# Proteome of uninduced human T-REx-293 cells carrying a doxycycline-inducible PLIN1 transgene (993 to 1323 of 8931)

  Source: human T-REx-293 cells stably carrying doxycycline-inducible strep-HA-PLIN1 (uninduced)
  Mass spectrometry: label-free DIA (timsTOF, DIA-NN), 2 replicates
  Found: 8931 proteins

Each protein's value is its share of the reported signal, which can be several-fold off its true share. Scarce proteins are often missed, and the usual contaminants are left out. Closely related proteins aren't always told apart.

Symbol,Protein id,Protein,Share (ppm)
PFDN6,O15212,Prefoldin subunit 6,210
RHOA,P61586,Transforming protein RhoA,210
KCTD12,Q96CX2,BTB/POZ domain-containing protein KCTD12,210
AGK,Q53H12,"Acylglycerol kinase, mitochondrial",210
MRPS23,Q9Y3D9,Small ribosomal subunit protein mS23,210
SIPA1L1,O43166,Signal-induced proliferation-associated 1-like protein 1,210
PAFAH1B1,P43034,Platelet-activating factor acetylhydrolase IB subunit beta,210
PTPN11,Q06124,Tyrosine-protein phosphatase non-receptor type 11,210
RPL38,P63173,Large ribosomal subunit protein eL38,210
VAPA,Q9P0L0,Vesicle-associated membrane protein-associated protein A,200
UBE2K,P61086,Ubiquitin-conjugating enzyme E2 K,200
PPIL1,Q9Y3C6,Peptidyl-prolyl cis-trans isomerase-like 1,200
GTF2I,P78347,General transcription factor II-I,200
RRS1,Q15050,Ribosome biogenesis regulatory protein homolog,200
BYSL,Q13895,Bystin,200
HYOU1,Q9Y4L1,Hypoxia up-regulated protein 1,200
ABCE1,P61221,ATP-binding cassette sub-family E member 1,200
KTN1,Q86UP2,Kinectin,200
RBM28,Q9NW13,RNA-binding protein 28,200
RNH1,P13489,Ribonuclease inhibitor,200
JUND,P17535,Transcription factor JunD,200
ARF4,P18085,ADP-ribosylation factor 4,200
PPIH,O43447,Peptidyl-prolyl cis-trans isomerase H,200
DHFR,P00374,Dihydrofolate reductase,200
WDR3,Q9UNX4,WD repeat-containing protein 3,200
PRDX5,P30044,"Peroxiredoxin-5, mitochondrial",200
DSTN,P60981,Destrin,200
LAP3,P28838,Cytosol aminopeptidase,200
PHIP,Q8WWQ0,PH-interacting protein,200
FAM162A,Q96A26,Protein FAM162A,200
PTRH2,Q9Y3E5,"Peptidyl-tRNA hydrolase 2, mitochondrial",200
COIL,P38432,Coilin,200
HIGD1A,Q9Y241,"HIG1 domain family member 1A, mitochondrial",200
RAB1A,P62820,Ras-related protein Rab-1A,200
RCN2,Q14257,Reticulocalbin-2,200
TXNDC12,O95881,Thioredoxin domain-containing protein 12,200
POLDIP3,Q9BY77,Polymerase delta-interacting protein 3,200
ME1,P48163,NADP-dependent malic enzyme,200
KRR1,Q13601,KRR1 small subunit processome component homolog,200
UBAP2L,Q14157,Ubiquitin-associated protein 2-like,200
MRPL39,Q9NYK5,Large ribosomal subunit protein mL39,200
DBNL,Q9UJU6,Drebrin-like protein,200
SSR1,P43307,Translocon-associated protein subunit alpha,200
NHP2,Q9NX24,H/ACA ribonucleoprotein complex subunit 2,200
HMGB3,O15347,High mobility group protein B3,200
ATP2B1,P20020,Plasma membrane calcium-transporting ATPase 1,200
MCM4,P33991,DNA replication licensing factor MCM4,200
ANP32E,Q9BTT0,Acidic leucine-rich nuclear phosphoprotein 32 family member E,200
PPP2R5C,Q13362,Serine/threonine-protein phosphatase 2A 56 kDa regulatory subunit gamma isoform,200
THOC2,Q8NI27,THO complex subunit 2,200
SF1,Q15637,Splicing factor 1,200
TXNL1,O43396,Thioredoxin-like protein 1,200
ATP6V1A,P38606,V-type proton ATPase catalytic subunit A,200
IARS2,Q9NSE4,"Isoleucine--tRNA ligase, mitochondrial",200
HLA-A,P04439,"HLA class I histocompatibility antigen, A alpha chain",200
NDUFA4,O00483,Cytochrome c oxidase subunit NDUFA4,200
RTRAF,Q9Y224,"RNA transcription, translation and transport factor protein",200
SAR1A,Q9NR31,Small COPII coat GTPase SAR1A,200
SRP68,Q9UHB9,Signal recognition particle subunit SRP68,200
DCTPP1,Q9H773,dCTP pyrophosphatase 1,200
MYG1,Q9HB07,MYG1 exonuclease,200
NDUFS4,O43181,"NADH dehydrogenase [ubiquinone] iron-sulfur protein 4, mitochondrial",200
SCAMP3,O14828,Secretory carrier-associated membrane protein 3,200
MAP4,P27816,Microtubule-associated protein 4,200
LARP1,Q6PKG0,La-related protein 1,200
RAD50,Q92878,DNA repair protein RAD50,200
EXOSC4,Q9NPD3,Exosome complex component RRP41,200
VAPB,O95292,Vesicle-associated membrane protein-associated protein B/C,200
GGCT,O75223,Gamma-glutamylcyclotransferase,200
DNMT1,P26358,DNA (cytosine-5)-methyltransferase 1,190
ACAT2,Q9BWD1,"Acetyl-CoA acetyltransferase, cytosolic",190
EXOSC6,Q5RKV6,Exosome complex component MTR3,190
STX8,Q9UNK0,Syntaxin-8,190
CCDC47,Q96A33,PAT complex subunit CCDC47,190
BOP1,Q14137,Ribosome biogenesis protein BOP1,190
NDUFAF3,Q9BU61,NADH dehydrogenase [ubiquinone] 1 alpha subcomplex assembly factor 3,190
HEXB,P07686,Beta-hexosaminidase subunit beta,190
AARS1,P49588,"Alanine--tRNA ligase, cytoplasmic",190
GNS,P15586,N-acetylglucosamine-6-sulfatase,190
LIMA1,Q9UHB6,LIM domain and actin-binding protein 1,190
GLB1,P16278,Beta-galactosidase,190
GK,P32189,Glycerol kinase,190
ABRACL,Q9P1F3,Costars family protein ABRACL,190
DPM1,O60762,Dolichol-phosphate mannosyltransferase subunit 1,190
NOMO1/NOMO2,Q15155,BOS complex subunit NOMO1,190
PRPF40A,O75400,Pre-mRNA-processing factor 40 homolog A,190
RFC3,P40938,Replication factor C subunit 3,190
NDUFAF4,Q9P032,NADH dehydrogenase [ubiquinone] 1 alpha subcomplex assembly factor 4,190
PSMD4,P55036,26S proteasome non-ATPase regulatory subunit 4,190
PPM1G,O15355,Protein phosphatase 1G,190
WDR12,Q9GZL7,Ribosome biogenesis protein WDR12,190
SRSF11,Q05519,Serine/arginine-rich splicing factor 11,190
CIAPIN1,Q6FI81,Anamorsin,190
RHEB,Q15382,GTP-binding protein Rheb,190
SMU1,Q2TAY7,WD40 repeat-containing protein SMU1,190
TP53,P04637,Cellular tumor antigen p53,190
GAR1,Q9NY12,H/ACA ribonucleoprotein complex subunit 1,190
AASDHPPT,Q9NRN7,L-aminoadipate-semialdehyde dehydrogenase-phosphopantetheinyl transferase,190
VPS29,Q9UBQ0,Vacuolar protein sorting-associated protein 29,190
MRPS27,Q92552,Small ribosomal subunit protein mS27,190
PSMD7,P51665,26S proteasome non-ATPase regulatory subunit 7,190
RBM25,P49756,RNA-binding protein 25,190
SCARB1,Q8WTV0,Scavenger receptor class B member 1,190
CRYZ,Q08257,Quinone oxidoreductase,190
CEPT1,Q9Y6K0,Choline/ethanolaminephosphotransferase 1,190
MRPL37,Q9BZE1,Large ribosomal subunit protein mL37,190
GNAI2,P04899,Guanine nucleotide-binding protein G(i) subunit alpha-2,190
RPS29,P62273,Small ribosomal subunit protein uS14,190
SLC7A5,Q01650,Large neutral amino acids transporter small subunit 1,190
PPAT,Q06203,Amidophosphoribosyltransferase,190
FUBP3,Q96I24,Far upstream element-binding protein 3,190
NAXE,Q8NCW5,NAD(P)H-hydrate epimerase,190
CMC1,Q7Z7K0,COX assembly mitochondrial protein homolog,190
SLC12A2,P55011,Solute carrier family 12 member 2,190
PCNP,Q8WW12,PEST proteolytic signal-containing nuclear protein,190
CTTN,Q14247,Src substrate cortactin,190
WDR43,Q15061,WD repeat-containing protein 43,190
ENSA,O43768,Alpha-endosulfine,190
ALG6,Q9Y672,"Dolichyl pyrophosphate Man9GlcNAc2 alpha-1,3-glucosyltransferase",180
RRBP1,Q9P2E9,Ribosome-binding protein 1,180
C11orf98,E9PRG8,Uncharacterized protein C11orf98,180
OTUB1,Q96FW1,Ubiquitin thioesterase OTUB1,180
PFDN5,Q99471,Prefoldin subunit 5,180
CYB5B,O43169,Cytochrome b5 type B,180
COASY,Q13057,Bifunctional coenzyme A synthase,180
HNRNPUL2,Q1KMD3,Heterogeneous nuclear ribonucleoprotein U-like protein 2,180
GNA11,P29992,Guanine nucleotide-binding protein subunit alpha-11,180
WIZ,O95785,Protein Wiz,180
GFM1,Q96RP9,"Elongation factor G, mitochondrial",180
CNN3,Q15417,Calponin-3,180
LSM12,Q3MHD2,Protein LSM12,180
RAB21,Q9UL25,Ras-related protein Rab-21,180
MRPS22,P82650,Small ribosomal subunit protein mS22,180
TLN1,Q9Y490,Talin-1,180
ITGB1,P05556,Integrin beta-1,180
HDAC2,Q92769,Histone deacetylase 2,180
LSM4,Q9Y4Z0,U6 snRNA-associated Sm-like protein LSm4,180
LRBA,P50851,Lipopolysaccharide-responsive and beige-like anchor protein,180
MTDH,Q86UE4,Protein LYRIC,180
JPT1,Q9UK76,Jupiter microtubule associated homolog 1,180
RPL37,P61927,Large ribosomal subunit protein eL37,180
AP2A1,O95782,AP-2 complex subunit alpha-1,180
NAA10,P41227,N-alpha-acetyltransferase 10,180
CPOX,P36551,"Oxygen-dependent coproporphyrinogen-III oxidase, mitochondrial",180
MRPL40,Q9NQ50,Large ribosomal subunit protein mL40,180
JAGN1,Q8N5M9,Protein jagunal homolog 1,180
RPL7L1,Q6DKI1,Ribosomal protein uL30-like,180
SUGT1,Q9Y2Z0,Protein SGT1 homolog,180
NFATC2IP,Q8NCF5,NFATC2-interacting protein,180
PTPN1,P18031,Tyrosine-protein phosphatase non-receptor type 1,180
RAD23B,P54727,UV excision repair protein RAD23 homolog B,180
ZFR,Q96KR1,Zinc finger RNA-binding protein,180
SF3B4,Q15427,Splicing factor 3B subunit 4,180
HAT1,O14929,Histone acetyltransferase type B catalytic subunit,180
DDRGK1,Q96HY6,DDRGK domain-containing protein 1,180
SON,P18583,Protein SON,180
FAM3C,Q92520,Protein FAM3C,180
ENAH,Q8N8S7,Protein enabled homolog,180
DNAJC13,O75165,DnaJ homolog subfamily C member 13,180
CLPX,O76031,"ATP-dependent clpX-like chaperone, mitochondrial",180
PNPT1,Q8TCS8,"Polyribonucleotide nucleotidyltransferase 1, mitochondrial",180
GNG12,Q9UBI6,Guanine nucleotide-binding protein G(I)/G(S)/G(O) subunit gamma-12,180
RFC2,P35250,Replication factor C subunit 2,180
UTP18,Q9Y5J1,U3 small nucleolar RNA-associated protein 18 homolog,180
CLNS1A,P54105,Methylosome subunit pICln,180
RAB6A,P20340,Ras-related protein Rab-6A,180
TTLL12,Q14166,Tubulin--tyrosine ligase-like protein 12,180
ATP6V1G1,O75348,V-type proton ATPase subunit G 1,180
COPB1,P53618,Coatomer subunit beta,180
PSMD13,Q9UNM6,26S proteasome non-ATPase regulatory subunit 13,180
CDK2,P24941,Cyclin-dependent kinase 2,180
DNAJA3,Q96EY1,"DnaJ homolog subfamily A member 3, mitochondrial",180
STAU1,O95793,Double-stranded RNA-binding protein Staufen homolog 1,180
AIMP1,Q12904,Aminoacyl tRNA synthase complex-interacting multifunctional protein 1,180
IMP3,Q9NV31,U3 small nucleolar ribonucleoprotein protein IMP3,180
UBTF,P17480,Nucleolar transcription factor 1,180
CLN6,Q9NWW5,Ceroid-lipofuscinosis neuronal protein 6,180
MSN,P26038,Moesin,180
SEPHS1,P49903,"Selenide, water dikinase 1",180
BZW2,Q9Y6E2,eIF5-mimic protein 1,180
TYMS,P04818,Thymidylate synthase,180
KPNA6,O60684,Importin subunit alpha-7,180
SNRNP40,Q96DI7,U5 small nuclear ribonucleoprotein 40 kDa protein,180
ZNF420,Q8TAQ5,Zinc finger protein 420,180
COPS3,Q9UNS2,COP9 signalosome complex subunit 3,180
CAPNS1,P04632,Calpain small subunit 1,180
TOMM7,Q9P0U1,Mitochondrial import receptor subunit TOM7 homolog,180
PDCD11,Q14690,Protein RRP5 homolog,180
CAPZA2,P47755,F-actin-capping protein subunit alpha-2,180
GRB2,P62993,Growth factor receptor-bound protein 2,180
FABP5,Q01469,Fatty acid-binding protein 5,170
UBE2I,P63279,SUMO-conjugating enzyme UBC9,170
MTREX,P42285,Exosome RNA helicase MTR4,170
ARPC3,O15145,Actin-related protein 2/3 complex subunit 3,170
CENPVL3,A0A0U1RRI6,Centromere protein V-like protein 3,170
DNM1L,O00429,Dynamin-1-like protein,170
COPS4,Q9BT78,COP9 signalosome complex subunit 4,170
CHAF1B,Q13112,Chromatin assembly factor 1 subunit B,170
DDX54,Q8TDD1,ATP-dependent RNA helicase DDX54,170
NOP14,P78316,Nucleolar protein 14,170
TMA7,Q9Y2S6,Translation machinery-associated protein 7,170
ACAD9,Q9H845,"Complex I assembly factor ACAD9, mitochondrial",170
KLC2,Q9H0B6,Kinesin light chain 2,170
UFM1,P61960,Ubiquitin-fold modifier 1,170
AP1B1,Q10567,AP-1 complex subunit beta-1,170
TOP2B,Q02880,DNA topoisomerase 2-beta,170
PSMD12,O00232,26S proteasome non-ATPase regulatory subunit 12,170
GARS1,P41250,Glycine--tRNA ligase,170
RMDN3,Q96TC7,Regulator of microtubule dynamics protein 3,170
ARPC5L,Q9BPX5,Actin-related protein 2/3 complex subunit 5-like protein,170
ERO1A,Q96HE7,ERO1-like protein alpha,170
ENY2,Q9NPA8,Transcription and mRNA export factor ENY2,170
SEC61G,P60059,Protein transport protein Sec61 subunit gamma,170
SLC25A4,P12235,ADP/ATP translocase 1,170
SRPK1,Q96SB4,SRSF protein kinase 1,170
MYO18A,Q92614,Unconventional myosin-XVIIIa,170
EFNB1,P98172,Ephrin-B1,170
ALDH3A2,P51648,Aldehyde dehydrogenase family 3 member A2,170
DR1,Q01658,Protein Dr1,170
ACTN1,P12814,Alpha-actinin-1,170
HCFC1,P51610,Host cell factor 1,170
CD2BP2,O95400,CD2 antigen cytoplasmic tail-binding protein 2,170
CFL2,Q9Y281,Cofilin-2,170
RAI14,Q9P0K7,Ankycorbin,170
ISOC1,Q96CN7,Isochorismatase domain-containing protein 1,170
NIP7,Q9Y221,60S ribosome subunit biogenesis protein NIP7 homolog,170
NDUFV1,P49821,"NADH dehydrogenase [ubiquinone] flavoprotein 1, mitochondrial",170
NUP43,Q8NFH3,Nucleoporin Nup43,170
SRP19,P09132,Signal recognition particle 19 kDa protein,170
UPF1,Q92900,Regulator of nonsense transcripts 1,170
PPT1,P50897,Palmitoyl-protein thioesterase 1,170
SULT1A1,P50225,Sulfotransferase 1A1,170
GGH,Q92820,Gamma-glutamyl hydrolase,170
BCAS2,O75934,Pre-mRNA-splicing factor SPF27,170
RPA2,P15927,Replication protein A 32 kDa subunit,170
NDUFS7,O75251,"NADH dehydrogenase [ubiquinone] iron-sulfur protein 7, mitochondrial",170
SKIC8,Q9GZS3,Superkiller complex protein 8,170
TOPBP1,Q92547,DNA topoisomerase 2-binding protein 1,170
CHORDC1,Q9UHD1,Cysteine and histidine-rich domain-containing protein 1,170
RAB10,P61026,Ras-related protein Rab-10,170
CHD4,Q14839,Chromodomain-helicase-DNA-binding protein 4,170
FLNB,O75369,Filamin-B,170
ACOT9,Q9Y305,"Acyl-coenzyme A thioesterase 9, mitochondrial",170
LUC7L,Q9NQ29,Putative RNA-binding protein Luc7-like 1,170
SURF4,O15260,Surfeit locus protein 4,170
DDX27,Q96GQ7,Probable ATP-dependent RNA helicase DDX27,170
PPP2CA,P67775,Serine/threonine-protein phosphatase 2A catalytic subunit alpha isoform,170
DHCR7,Q9UBM7,7-dehydrocholesterol reductase,170
SLC29A1,Q99808,Equilibrative nucleoside transporter 1,170
FAM98B,Q52LJ0,Protein FAM98B,170
SEPTIN7,Q16181,Septin-7,170
NIPSNAP2,O75323,Protein NipSnap homolog 2,170
DDX42,Q86XP3,ATP-dependent RNA helicase DDX42,170
SPART,Q8N0X7,Spartin,170
MT-ND4,P03905,NADH-ubiquinone oxidoreductase chain 4,170
TRIR,Q9BQ61,Telomerase RNA component interacting RNase,170
SERPINB6,P35237,Serpin B6,170
TST,Q16762,Thiosulfate sulfurtransferase,170
PSME1,Q06323,Proteasome activator complex subunit 1,170
WDR36,Q8NI36,WD repeat-containing protein 36,170
GEMIN5,Q8TEQ6,Gem-associated protein 5,170
AIMP2,Q13155,Aminoacyl tRNA synthase complex-interacting multifunctional protein 2,170
MMTAG2,Q9BU76,Multiple myeloma tumor-associated protein 2,160
NSF,P46459,Vesicle-fusing ATPase,160
NUP54,Q7Z3B4,Nucleoporin p54,160
IDE,P14735,Insulin-degrading enzyme,160
AAAS,Q9NRG9,Aladin,160
NDRG1,Q92597,Protein NDRG1,160
NUCB2,P80303,Nucleobindin-2,160
DDX24,Q9GZR7,ATP-dependent RNA helicase DDX24,160
POLR2C,P19387,DNA-directed RNA polymerase II subunit RPB3,160
MDC1,Q14676,Mediator of DNA damage checkpoint protein 1,160
NPM3,O75607,Nucleoplasmin-3,160
TMEM70,Q9BUB7,"Transmembrane protein 70, mitochondrial",160
NAE1,Q13564,NEDD8-activating enzyme E1 regulatory subunit,160
ELOB,Q15370,Elongin-B,160
MTHFD2,P13995,"Bifunctional methylenetetrahydrofolate dehydrogenase/cyclohydrolase, mitochondrial",160
PRKAA1,Q13131,5'-AMP-activated protein kinase catalytic subunit alpha-1,160
UTP4,Q969X6,U3 small nucleolar RNA-associated protein 4 homolog,160
SPCS2,Q15005,Signal peptidase complex subunit 2,160
HSP90AB4P,Q58FF6,Putative heat shock protein HSP 90-beta 4,160
ESRP2,Q9H6T0,Epithelial splicing regulatory protein 2,160
MRPL49,Q13405,Large ribosomal subunit protein mL49,160
CPD,O75976,Carboxypeptidase D,160
CALCOCO2,Q13137,Calcium-binding and coiled-coil domain-containing protein 2,160
XPO5,Q9HAV4,Exportin-5,160
YTHDC2,Q9H6S0,3'-5' RNA helicase YTHDC2,160
ATP6V1B2,P21281,"V-type proton ATPase subunit B, brain isoform",160
MRPL16,Q9NX20,Large ribosomal subunit protein uL16m,160
PLEC,Q15149,Plectin,160
IQGAP1,P46940,Ras GTPase-activating-like protein IQGAP1,160
MRPL53,Q96EL3,Large ribosomal subunit protein mL53,160
RANBP2,P49792,E3 SUMO-protein ligase RanBP2,160
AP2B1,P63010,AP-2 complex subunit beta,160
PITRM1,Q5JRX3,"Presequence protease, mitochondrial",160
KLC1,Q07866,Kinesin light chain 1,160
ANXA7,P20073,Annexin A7,160
NGDN,Q8NEJ9,Neuroguidin,160
LAS1L,Q9Y4W2,Ribosomal biogenesis protein LAS1L,160
PRPF6,O94906,Pre-mRNA-processing factor 6,160
MAP7,Q14244,Ensconsin,160
MYDGF,Q969H8,Myeloid-derived growth factor,160
DYNC1I2,Q13409,Cytoplasmic dynein 1 intermediate chain 2,160
LRPAP1,P30533,Alpha-2-macroglobulin receptor-associated protein,160
MRPL11,Q9Y3B7,Large ribosomal subunit protein uL11m,160
HSPA4L,O95757,Heat shock 70 kDa protein 4L,160
NUP85,Q9BW27,Nuclear pore complex protein Nup85,160
PNO1,Q9NRX1,RNA-binding protein PNO1,160
PWP2,Q15269,Periodic tryptophan protein 2 homolog,160
BCCIP,Q9P287,BRCA2 and CDKN1A-interacting protein,160
BANP,Q8N9N5,Protein BANP,160
PRPSAP2,O60256,Phosphoribosyl pyrophosphate synthase-associated protein 2,160
MAVS,Q7Z434,Mitochondrial antiviral-signaling protein,160
SLC2A1,P11166,"Solute carrier family 2, facilitated glucose transporter member 1",160
TCERG1,O14776,Transcription elongation regulator 1,160
DNAJA2,O60884,DnaJ homolog subfamily A member 2,160
DHX34,Q14147,Probable ATP-dependent RNA helicase DHX34,160
CFAP45,Q9UL16,Cilia- and flagella-associated protein 45,160
SEC13,P55735,Protein SEC13 homolog,160
NMT1,P30419,Glycylpeptide N-tetradecanoyltransferase 1,160
RAB11B,Q15907,Ras-related protein Rab-11B,160
NLE1,Q9NVX2,Notchless protein homolog 1,160
NAPA,P54920,Alpha-soluble NSF attachment protein,160
ELAC2,Q9BQ52,Zinc phosphodiesterase ELAC protein 2,160
EIF5B,O60841,Eukaryotic translation initiation factor 5B,160
MT-ATP6,P00846,ATP synthase F(0) complex subunit a,160
EPPK1,P58107,Epiplakin,160
DCAF7,P61962,DDB1- and CUL4-associated factor 7,160
ALDH5A1,P51649,"Succinate-semialdehyde dehydrogenase, mitochondrial",160
OGT,O15294,UDP-N-acetylglucosamine--peptide N-acetylglucosaminyltransferase 110 kDa subunit,160
USP7,Q93009,Ubiquitin carboxyl-terminal hydrolase 7,160